FXR1 (Uncharacterized protein) in Gallus gallus

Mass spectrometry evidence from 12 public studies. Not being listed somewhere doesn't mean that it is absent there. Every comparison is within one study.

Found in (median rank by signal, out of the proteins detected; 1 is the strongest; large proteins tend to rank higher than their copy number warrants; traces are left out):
  breast muscle — #420 of 1300 (1 study)
  chondrogenic micromass culture — #1200 of 5900 (1 study)
  midbrain — #1200 of 5800 (1 study)
  DT40 cells — #1200 of 5100 (2 studies, 1000 to 1300)
  brain — #1300 of 6300 (1 study)
  embryonic fibroblasts — #860 of 2300 (1 study)
  bursa of Fabricius (Gallus gallus with Reticuloendotheliosis virus) — #1400 of 5600 (1 study)
  skeletal muscle — #660 of 1000 (1 study)
  liver — #2600 of 5300 (1 study)

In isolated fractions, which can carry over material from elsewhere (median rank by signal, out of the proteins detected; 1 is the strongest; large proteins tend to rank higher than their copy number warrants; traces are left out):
  DT40 cells, chromatin — #1000 of 4200 (1 study)

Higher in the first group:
  chondrogenic micromass cultures from chicken embryonic limb bud chondroprogenitor cells; day 15 vs day 1 of chondrogenic culture: 1.5-fold (n=3)

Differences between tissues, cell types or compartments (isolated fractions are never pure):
  Gallus gallus embryo cells; migrasomes (collagen) vs cell body: 1.6-fold lower (n=3)
  Gallus gallus embryo cells; migrasomes (trypsin) vs cell body: 1.8-fold lower (n=2)

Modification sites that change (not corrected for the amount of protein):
  S603 phosphorylation (Q5F3S6): chicken embryos (blastoderm); diapause (cold storage at 16 °C for about a week) vs fresh: 1.5-fold lower (n=3)
  S603 phosphorylation (Q5F3S6): chicken embryos (blastoderm); 4 h incubation at 37.8 °C vs diapause: 1.5-fold higher (n=3)
  S626 phosphorylation (Q5F3S6): chicken embryos (blastoderm); 4 h incubation at 37.8 °C vs diapause: 1.5-fold higher (n=3)